**Mus musculus Myo7a – Unconventional myosin-VIIa [P97479]**

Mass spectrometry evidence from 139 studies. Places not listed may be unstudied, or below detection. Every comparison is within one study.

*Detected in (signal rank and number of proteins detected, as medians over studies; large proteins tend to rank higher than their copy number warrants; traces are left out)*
B16 cells	#47 of 5600 (1 study)
B16-F10 cells	#450 of 7400 (1 study)
forebrain	#590 of 7600 (1 study)
lung fibroblasts	#600 of 7100 (1 study)
E0771 cells	#580 of 6000 (1 study)
fetal liver HSPCs	#570 of 3800 (1 study)
cancer-associated fibroblasts	#750 of 5500 (1 study)
testis	#980 of 5200 (9 studies, middle half 610 to 1300)
podocytes	#1200 of 7400 (1 study)
ovary	#1100 of 5900 (1 study)
lung tumor	#1100 of 5500 (1 study)
liver endothelial cells	#1100 of 4100 (1 study)
cortical GFP-negative cells	#1100 of 3900 (2 studies, 150 to 2000)
granulosa cells	#1000 of 3200 (1 study)
tendon	#860 of 2300 (1 study)
Y1 cells	#1100 of 3400 (1 study)
fibroblasts	#2100 of 7900 (1 study)
liver sinusoidal endothelial cells	#1900 of 6500 (1 study)
Pfa1 embryonic fibroblasts	#1300 of 2800 (1 study)
bone marrow	#2000 of 6200 (1 study)
small intestine	#2100 of 6900 (1 study)
ML-1 cells	#2400 of 7100 (1 study)
brain endothelial cells	#2000 of 4900 (4 studies, 1100 to 3700)
immortalized bone marrow-derived macrophages	#2300 of 6300 (1 study)
embryonic fibroblasts	#2400 of 6800 (12 studies, middle half 1600 to 3400)
cortical astrocytes	#2400 of 6500 (1 study)
pancreatic cancer cells	#2500 of 7100 (1 study)
lymph node fibroblastic reticular cells	#1700 of 2800 (1 study)
embryo	#2400 of 5700 (1 study)
N9 microglia	#2600 of 6300 (1 study)
astrocytes	#2800 of 6800 (2 studies, 2700 to 2800)
prefrontal cortex	#2700 of 6400 (1 study)
kidney tubules	#2600 of 6100 (2 studies, 2600 to 2700)
microglia	#2800 of 6400 (2 studies, 1500 to 4100)
round spermatids	#2600 of 5200 (1 study)
alveolar macrophages	#2400 of 4000 (1 study)
pericytes	#2700 of 5000 (1 study)
retina	#3000 of 6000 (2 studies, 2800 to 3200)
IMG microglial cells	#3400 of 7700 (2 studies, 2900 to 3900)
Pfa1 cells	#2500 of 4100 (1 study)
sciatic nerve	#3200 of 6700 (4 studies, 2000 to 4400)
tenocytes	#3200 of 6200 (1 study)
GT1-7 cells	#2600 of 4200 (1 study)
lineage-negative bone marrow cells	#2600 of 4000 (1 study)
LM3 cells	#3100 of 5800 (1 study)
iKras PDAC cells	#3000 of 5100 (1 study)
kidney	#3300 of 6300 (14 studies, middle half 2300 to 3800)
hepatoma cells	#4000 of 8600 (1 study)
jejunum	#3800 of 7600 (2 studies, 3600 to 4100)
bone marrow-derived macrophages	#3800 of 7100 (4 studies, 2800 to 4700)
glomeruli	#4500 of 9700 (1 study)
adipose tissue	#3700 of 6500 (1 study)
Hepa 1-6 cells	#4100 of 7800 (1 study)
spleen	#4100 of 7800 (2 studies, 2600 to 5600)
cultured microglia	#3900 of 7000 (1 study)
liver	#4100 of 7200 (9 studies, middle half 3600 to 4700)
glomerulus	#4200 of 7200 (2 studies, 3100 to 5400)
brain	#4800 of 9100 (2 studies, 4500 to 5100)
brown adipose tissue	#4000 of 6300 (2 studies, 2500 to 5500)
NSC-34 cells	#4100 of 6300 (1 study)
blood progenitor cells	#4800 of 8300 (1 study)
ileum	#4200 of 6100 (1 study)
spermatogonia	#4600 of 7300 (1 study)
MIN6 cells	#5200 of 8300 (1 study)
gonadal white adipocytes	#5200 of 7600 (1 study)
thoracic aorta	#5300 of 7900 (1 study)
BV-2 cells	#5400 of 8100 (1 study)
subcutaneous adipose tissue	#5900 of 8700 (1 study)
visceral adipose tissue	#6000 of 8700 (1 study)

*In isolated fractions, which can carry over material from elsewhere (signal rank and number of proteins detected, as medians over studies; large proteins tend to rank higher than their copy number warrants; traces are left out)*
B16-F1R2 cells, extracellular vesicles	#240 of 1500 (1 study)
hippocampus, synaptic membranes	#330 of 2900 (1 study)
B16-F10 cells, protein aggregates	#240 of 1400 (1 study)
prefrontal cortex, synaptic membranes	#390 of 3100 (1 study)
B16-F10 cells, extracellular vesicles	#350 of 1500 (1 study)
cerebellum, synaptic membranes	#540 of 3000 (1 study)
intestinal organoids, mitochondria	#780 of 2700 (1 study)

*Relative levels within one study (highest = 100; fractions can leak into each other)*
kidney 100, liver 46, brain 33
fractions of 4T1 cells: motile vesicles 100, 2800 g pellet 72, blebbisomes 58, large extracellular vesicles 56, down to small extracellular vesicles 16

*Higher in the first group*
Compound 27 Elovl1 inhibitor (7 days) vs vehicle, in membrane fraction of bone marrow cells from INR leukemic mice co-cultured with bone marrow endothelial cells: 2x (n=3)
DSS colitis day 38 vs healthy, in decellularized extracellular matrix of colon from mice: 1.9x (n=5)
C. rodentium-attached vs non-attached cells, wild-type infection at 6 dpi, in EpCAM+ colonic epithelial cells sorted from distal colon of C57BL/6 mice: 1.3x (n=3)
differentiated enterocyte-like state (Wnt inhibition with IWP-2) vs crypt-like state (Wnt stimulation with CHIR99021), in mini-gut organoids grown from mouse Lgr5+ intestinal stem cells in Matrigel: 3.1x (n=3)
differentiated (Wnt inhibition, IWP-2) vs crypt-like (Wnt stimulation, CHIR99021), in mini-gut organoids grown in Matrigel from mouse Lgr5+ intestinal stem cells: 3x (n=3)
CCl4 vs olive oil control, in liver of male C57BL/6 mice: 1.4x (n=3)
hepatocyte-specific Atg7 knockout vs control, in cytoplasmic fraction of livers from 3-month-old C57BL/6 mice: 2.3x
old (24 months) vs young (3 months), in whole lung of C57BL/6 mice: quantified only in old (n=4)
bleomycin-induced fibrosis at day 28 vs healthy day 0, in lung tissue of mice: 2.6x (n=4)
bleomycin (21 days) vs PBS, in wild type, in lung of adult C57BL/6J mice: 1.5x (n=3)
32 °C vs 37 °C, both in 350 mOsm/l medium, in quiescent primary lung fibroblasts from mice, grown to confluence in culture: 1.5x (n=2)
cold (5 °C) vs thermoneutral (30 °C), 3 weeks, in subcutaneous white adipose tissue of male C57BL/6J mice: 1.5x (n=5)

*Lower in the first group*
interferon gamma vs untreated, in cultured Kras-driven mouse cancer cells (PMXS vector control line): 1.3x (n=3)
Clpp knockout plus Lonp1 knockdown vs control, in immortalized mouse embryonic fibroblasts: quantified only in control (n=3)
p62 T352A knock-in vs p62 wild type, both with hepatocyte Atg7 knockout, in cytoplasmic fraction of livers from 3-month-old C57BL/6 mice: 2.6x
LPS (100 ng/ml, 24 h) vs untrained, in macrophages differentiated in culture from mouse Hoxb8 progenitors with M-CSF: 3.4x (n=4)
poly(I:C) (10 µg/ml, 24 h) vs untrained, in macrophages differentiated in culture from mouse Hoxb8 progenitors with M-CSF: 2x (n=4)
IL-4 and IL-33 vs untreated, in cultured primary mouse mast cells: 1.9x (n=4)
day 21 vs day 7 of osteogenic differentiation, in matrix vesicles isolated from extracellular matrix of MC3T3-E1 mouse osteoblast cultures: 1.3x (n=3)
IFN-γ activation vs resting, in phagosomes isolated from RAW264.7 mouse macrophages: quantified only in resting (n=3)
14-week-old vs 4-week-old females, in sciatic nerve of C57BL/6J mice: 1.8x (n=3)
high-fat diet vs control diet, in visceral white adipose tissue of adult male C57BL/6 mice: 1.8x (n=6)
high-fat diet in low responders vs control diet, in visceral white adipose tissue of adult male C57BL/6 mice: 2.1x (n=6)

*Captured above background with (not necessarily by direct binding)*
anti-EZH2 pull-down vs IgG control, in immunoprecipitates from the cytoplasmic fraction of mouse B16 melanoma cells: 2.2x (n=3)
HDAC6 pull-down in wild-type vs HDAC6 knockout cells, both treated with cytochalasin D, in anti-HDAC6 pull-downs from mouse fibroblast cells: 55x (n=3)
HDAC6 pull-down in wild-type vs HDAC6 knockout cells, both infected with influenza A virus, in anti-HDAC6 pull-downs from mouse fibroblast cells: 16x (n=3)
HDAC6 pull-down in wild-type vs HDAC6 knockout cells, both unstressed, in anti-HDAC6 pull-downs from mouse fibroblast cells: 29x (n=3)
3XFLAG-TAZ pull-down vs 3XFLAG-Ruby pull-down, in anti-FLAG pull-downs from conditionally immortalized mouse podocytes (hsMPs) expressing 3XFLAG-tagged protein: quantified only in TAZ bait (n=5)

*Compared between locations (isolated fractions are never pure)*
MoVes vs small EVs, in extracellular vesicles from mouse 4T1 breast cancer cells: 6.3x higher (n=3)
cerebellum vs hippocampus, males, in Mus musculus synaptic membranes: 1.6x lower (n=4)
kidney vs brain, in Mus musculus: 3x higher (n=2)
kidney vs liver, ZT10, in Mus musculus nuclear extract: 2.2x higher (n=3)
liver vs brain, in Mus musculus: 1.4x higher (n=2)